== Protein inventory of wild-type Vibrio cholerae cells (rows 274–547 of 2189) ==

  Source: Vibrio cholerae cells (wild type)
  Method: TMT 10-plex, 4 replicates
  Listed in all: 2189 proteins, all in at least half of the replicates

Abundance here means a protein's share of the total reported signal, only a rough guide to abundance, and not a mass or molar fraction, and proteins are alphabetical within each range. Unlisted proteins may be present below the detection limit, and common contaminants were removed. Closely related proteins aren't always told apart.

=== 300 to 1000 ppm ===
  Acetate kinase 2 (ackA2)
  Acyl carrier protein (acpP)
  Acetyl-coenzyme A synthetase (acsA)
  Adenosine deaminase (add)
  Arginine deiminase (arcA)
  Arginine--tRNA ligase (argS)
  N-succinylglutamate 5-semialdehyde dehydrogenase (astD)
  Succinylglutamate desuccinylase (astE)
  ATP synthase gamma chain (atpG)
  Outer membrane protein assembly factor BamB (bamB)
  Outer membrane protein assembly factor BamC (bamC)
  cGAMP-activated phospholipase (capV)
  Protein-glutamate methylesterase/protein-glutamine glutaminase 1 (cheB1)
  ATP-dependent Clp protease proteolytic subunit (clpP)
  ATP-dependent Clp protease ATP-binding subunit ClpX (clpX)
  Sulfite reductase [NADPH] hemoprotein beta-component (cysI)
  Sulfite reductase [NADPH] flavoprotein alpha-component (cysJ)
  Sulfate adenylyltransferase subunit 1 (cysN)
  Cysteine--tRNA ligase (cysS)
  4-hydroxy-tetrahydrodipicolinate synthase (dapA)
  2,3,4,5-tetrahydropyridine-2,6-dicarboxylate N-succinyltransferase (dapD)
  Peptide deformylase 1 (def1)
  Thymidine phosphorylase (deoA)
  Purine nucleoside phosphorylase DeoD-type 1 (deoD1)
  Purine nucleoside phosphorylase DeoD-type 2 (deoD2)
  GTPase Der (der)
  Beta sliding clamp (dnaN)
  Cyclic GMP-AMP synthase (dncV)
  Elongation factor P (efp)
  3-hydroxydecanoyl-[acyl-carrier-protein] dehydratase (fabA)
  3-oxoacyl-[acyl-carrier-protein] synthase 2 (fabF)
  Fatty acid oxidation complex subunit alpha (fadB)
  Fructose-1,6-bisphosphatase class 1 (fbp)
  Signal recognition particle protein (ffh)
  Flagellin B (flaB)
  Signal recognition particle receptor FtsY (ftsY)
  Cell division protein FtsZ (ftsZ)
  Ferric uptake regulation protein (fur)
  1,4-alpha-glucan branching enzyme GlgB (glgB)
  Bifunctional protein GlmU (glmU)
  Anaerobic glycerol-3-phosphate dehydrogenase subunit B (glpB)
  Serine hydroxymethyltransferase 2 (glyA2)
  Glycine--tRNA ligase alpha subunit (glyQ)
  Glycerol-3-phosphate dehydrogenase [NAD(P)+] (gpsA)
  Transcription elongation factor GreA (greA)
  Glutamate--cysteine ligase (gshA)
  Glutathione synthetase (gshB)
  GMP reductase (guaC)
  Uroporphyrinogen decarboxylase (hemE)
  Histidine--tRNA ligase (hisS)
  Methyl-accepting chemotaxis protein HlyB (hlyB)
  Chaperone protein HscA homolog (hscA)
  ATP-dependent protease subunit HslV (hslV)
  DNA-binding protein HU-alpha (hupA)
  DNA-binding protein HU-beta (hupB)
  Integration host factor subunit alpha (ihfA)
  Integration host factor subunit beta (ihfB)
  Ketol-acid reductoisomerase (NADP(+)) (ilvC)
  Dihydroxy-acid dehydratase (ilvD)
  Translation initiation factor IF-3 (infC)
  4-hydroxy-3-methylbut-2-en-1-yl diphosphate synthase (flavodoxin) (ispG)
  2-dehydro-3-deoxyphosphooctonate aldolase (kdsA)
  Elongation factor 4 (lepA)
  DNA ligase (ligA)
  Lipoyl synthase (lipA)
  L-lactate dehydrogenase (lldD)
  Penicillin-binding protein activator LpoA (lpoA)
  Major outer membrane lipoprotein Lpp (lpp)
  LPS-assembly protein LptD (lptD)
  Regulatory protein LuxO (luxO)
  Diaminopimelate decarboxylase (lysA)
  Maltose/maltodextrin import ATP-binding protein MalK (malK)
  Galactose/methyl galactoside import ATP-binding protein MglA (mglA)
  tRNA-specific 2-thiouridylase MnmA (mnmA)
  tRNA uridine 5-carboxymethylaminomethyl modification enzyme MnmG (mnmG)
  Penicillin-binding protein 1A (mrcA)
  Periplasmic nitrate reductase (napA)
  Nucleoside diphosphate kinase (ndk)
  Na(+)-translocating NADH-quinone reductase subunit B (nqrB)
  Transcription antitermination protein NusB (nusB)
  Transcription termination/antitermination protein NusG (nusG)
  Outer membrane protein W (ompW)
  Glucans biosynthesis protein G (opgG)
  Peptidoglycan-associated protein (pal)
  Pantothenate synthetase (panC)
  Poly(A) polymerase I (pcnB)
  Pyridoxine 5'-phosphate synthase (pdxJ)
  DNA polymerase I (polA)
  Spermidine/putrescine import ATP-binding protein PotA (potA)
  Phosphoenolpyruvate carboxylase (ppc)
  Peptide chain release factor 1 (prfA)
  Gamma-glutamyl phosphate reductase (proA)
  Glutamate 5-kinase (proB)
  Phosphocarrier protein HPr (ptsH)
  Adenylosuccinate synthetase (purA)
  Phosphoribosylamine--glycine ligase (purD)
  Amidophosphoribosyltransferase (purF)
  Bifunctional purine biosynthesis protein PurH (purH)
  Formate-dependent phosphoribosylglycinamide formyltransferase (purT)
  Aspartate carbamoyltransferase catalytic subunit (pyrB)
  Dihydroorotate dehydrogenase (quinone) (pyrD)
  Orotidine 5'-phosphate decarboxylase (pyrF)
  Uridylate kinase (pyrH)
  Aspartate carbamoyltransferase regulatory chain (pyrI)
  RNA polymerase-associated protein RapA (rapA)
  Ribosome-binding factor A (rbfA)
  Ribokinase (rbsK)
  Protein RecA (recA)
  Ribosomal large subunit pseudouridine synthase B (rluB)
  Exoribonuclease 2 (rnb)
  Ribonuclease PH (rph)
  Large ribosomal subunit protein bL12 (rplL)
  Large ribosomal subunit protein uL24 (rplX)
  Large ribosomal subunit protein bL25 (rplY)
  Large ribosomal subunit protein bL35 (rpmI)
  RNA polymerase sigma factor RpoS (rpoS)
  Protein translocase subunit SecY (secY)
  Phosphoserine aminotransferase (serC)
  Sialic acid-binding periplasmic protein SiaP (siaP)
  Chaperone protein Skp (skp)
  ATP-dependent RNA helicase SrmB (srmB)
  Single-stranded DNA-binding protein (ssb)
  Chaperone SurA (surA)
  L-threonine 3-dehydrogenase (tdh)
  Queuine tRNA-ribosyltransferase (tgt)
  Thiol peroxidase (tpx)
  Thioredoxin reductase (trxB)
  Tyrosine--tRNA ligase 2 (tyrS2)
  Uracil phosphoribosyltransferase (upp)
  UvrABC system protein A (uvrA)
  Aminopeptidase P (VC_0067)
  Ferritin (VC_0078)
  Methyl-accepting chemotaxis protein (VC_0098)
  Delta-aminolevulinic acid dehydratase (VC_0105)
  Hydrolase, haloacid dehalogenase-like family (VC_0134)
  Multidrug resistance protein, putative (VC_0164)
  HlyD_D23 domain-containing protein (VC_0165)
  Glutathione reductase (VC_0186)
  Methyl-accepting chemotaxis protein (VC_0216)
  RfbL protein (VC_0249)
  Iron-containing alcohol dehydrogenase family protein RfbM (VC_0250)
  Acetyltransferase RfbO, CysE/LacA/LpxA/NodL family (VC_0252)
  UTP--glucose-1-phosphate uridylyltransferase (VC_0395)
  MSHA biogenesis protein MshL (VC_0402)
  MSHA pilin protein MshA (VC_0409)
  TldD protein (VC_0422)
  Oxidative stress defense protein (VC_0483)
  Plasmid-related protein (VC_0490)
  Thiosulfate ABC transporter, periplasmic thiosulfate-binding protein (VC_0538)
  Oxaloacetate decarboxylase, alpha subunit (VC_0550)
  Protease, insulinase family/protease, insulinase family (VC_0554)
  Iron(III) ABC transporter, periplasmic iron-compound-binding protein (VC_0608)
  Cellobiose/cellodextrin-phosphorylase, putative (VC_0612)
  CRM domain-containing protein (VC_0635)
  Sigma-54 dependent transcriptional regulator (VC_0665)
  Phospho-2-dehydro-3-deoxyheptonate aldolase (VC_0695)
  Protease, putative (VC_0717)
  Phosphate regulon transcriptional regulatory protein PhoB (VC_0719)
  Acetoin utilization protein AcuB, putative (VC_0737)
  FAD-dependent protein C-terminal domain-containing protein (VC_0806)
  AMP nucleosidase (VC_0899)
  Asparagine synthetase B, glutamine-hydrolyzing (VC_0991)
  Molybdenum cofactor biosynthesis protein B (VC_1025)
  AsmA protein (VC_1039)
  Phosphatase, putative (VC_1070)
  Transporter, putative (VC_1071)
  Response regulator (VC_1087)
  Oligopeptide ABC transporter, ATP-binding protein (VC_1094)
  Oligopeptide ABC transporter, ATP-binding protein (VC_1095)
  DNA-binding protein (VC_1130)
  HTH-type transcriptional regulator HexR (VC_1148)
  Uncharacterized protein (VC_1150)
  Outer membrane protein beta-barrel domain-containing protein (VC_1154)
  Uncharacterized protein (VC_1158)
  YrdC-like domain-containing protein (VC_1178)
  NifS-related protein (VC_1184)
  Ribonucleoside-diphosphate reductase (VC_1255)
  Aminotransferase (VC_1293)
  Methyl-accepting chemotaxis protein (VC_1313)
  Chemotaxis protein CheY, putative (VC_1316)
  Tricarboxylic transport TctC (VC_1334)
  Aconitate hydratase (VC_1338)
  4-hydroxyphenylpyruvate dioxygenase (VC_1344)
  ATP-dependent helicase HrpA (VC_1382)
  Methyl-accepting chemotaxis protein (VC_1403)
  UspA domain-containing protein (VC_1433)
  Cbb3-type cytochrome c oxidase subunit (VC_1439)
  Cytochrome c oxidase, subunit CcoO (VC_1441)
  DUF3466 family protein (VC_1485)
  Tail-specific protease (VC_1496)
  Phospho-2-dehydro-3-deoxyheptonate aldolase (VC_1507)
  PBP_domain domain-containing protein (VC_1523)
  6-phospho-beta-glucosidase (VC_1558)
  Enterobactin synthetase component F-related protein (VC_1579)
  Chemotaxis protein CheV (VC_1602)
  Carboxynorspermidine synthase (VC_1624)
  Acyl-coenzyme A dehydrogenase (VC_1740)
  Paraquat-inducible protein B (VC_1754)
  Periplasmic linker protein, putative (VC_1756)
  Site-specific DNA-methyltransferase (adenine-specific) (VC_1769)
  PTS system, fructose-specific IIABC component (VC_1826)
  Peptidyl-prolyl cis-trans isomerase (VC_1849)
  UPF0319 protein VC_1853 (VC_1853)
  Amino acid ABC transporter, periplasmic amino acid-binding protein (VC_1863)
  SpoVR family protein (VC_1874)
  Penicillin-binding protein activator LpoB (VC_1894)
  Trimethylamine-N-oxide reductase (VC_1950)
  Septum site-determining protein MinD (VC_1960)
  Long-chain-fatty-acid--CoA ligase (VC_1985)
  2,4-dienoyl-CoA reductase (VC_1993)
  Pyruvate kinase (VC_2008)
  Malonyl CoA-acyl carrier protein transacylase (VC_2022)
  Protein phosphatase CheZ (VC_2064)
  Succinate dehydrogenase iron-sulfur subunit (VC_2088)
  Phosphoglucomutase (alpha-D-glucose-1,6-bisphosphate-dependent) (VC_2095)
  Flagellar hook protein FlgE (VC_2197)
  Nitrogen regulatory protein P-II (VC_2239)
  FAD:protein FMN transferase (VC_2289)
  Lipoprotein, putative (VC_2298)
  Ribosomal protein S6 modification protein-related protein (VC_2333)
  Threonine synthase (VC_2362)
  Bifunctional aspartokinase/homoserine dehydrogenase (VC_2364)
  Aerobic respiration control protein FexA (VC_2368)
  Glutamate synthase, large subunit (VC_2373)
  Glutamate synthase, large subunit (VC_2376)
  Nicotinate-nucleotide diphosphorylase (carboxylating) (VC_2422)
  Adenylate cyclase (VC_2440)
  Phosphate transport regulator (VC_2441)
  SH3b domain-containing protein (VC_2443)
  tRNA-modifying protein YgfZ (VC_2472)
  D-3-phosphoglycerate dehydrogenase (VC_2481)
  Acetolactate synthase (VC_2483)
  PINc domain-containing protein (VC_2507)
  Translation initiation inhibitor (VC_2512)
  PmbA protein (VC_2535)
  Protein YtfJ (VC_2550)
  Peptidyl-prolyl cis-trans isomerase (VC_2568)
  DUF1338 domain-containing protein (VC_2615)
  Rhodanese domain-containing protein (VC_2654)
  Transcriptional regulator OmpR (VC_2714)
  Copper chaperone PCu(A)C (VC_A0037)
  ATP-dependent RNA helicase, DEAD box family (VC_A0061)
  Phosphate-binding protein (VC_A0070)
  Glycerophosphoryl diester phosphodiesterase (VC_A0136)
  D-lactate dehydrogenase (VC_A0192)
  Deoxyguanosinetriphosphate triphosphohydrolase-like protein 2 (VC_A0308)
  Amino acid biosynthesis aminotransferase (VC_A0513)
  UPF0312 protein VC_A0539 (VC_A0539)
  NAD(P) transhydrogenase subunit beta (VC_A0564)
  DamX-related protein (VC_A0573)
  SecA-related protein (VC_A0628)
  Acetyl-CoA acetyltransferase (VC_A0690)
  Acetoacetyl-CoA reductase (VC_A0691)
  UDP-glucose 4-epimerase (VC_A0774)
  Agmatinase (VC_A0814)
  Methyl-accepting chemotaxis protein (VC_A0906)
  PlsC domain-containing protein (VC_A0921)
  Methyl-accepting chemotaxis protein (VC_A0923)
  Endopeptidase La (VC_A0975)
  Oxidoreductase/iron-sulfur cluster-binding protein (VC_A0985)
  Methyl-accepting chemotaxis protein (VC_A1034)
  Amino acid ABC transporter, periplasmic amino acid-binding protein (VC_A1039)
  Phosphomannomutase, putative (VC_A1041)
  PEGA domain-containing protein (VC_A1075)
  Methyl-accepting chemotaxis protein (VC_A1092)
  ParB family protein (VC_A1114)
  Transcriptional regulatory protein VxrB (vxrB)
  Sec translocon accessory complex subunit YajC (yajC)
  Ribosome-binding ATPase YchF (ychF)

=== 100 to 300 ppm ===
  GTP cyclohydrolase 1 (folE)
  N-acetyl-D-glucosamine kinase (nagK)
  DNA topoisomerase 4 subunit A (parC)
  Card1 endonuclease domain-containing protein (VC_1899)
  Oxidoreductase, aldo/keto reductase 2 family (VC_A0859)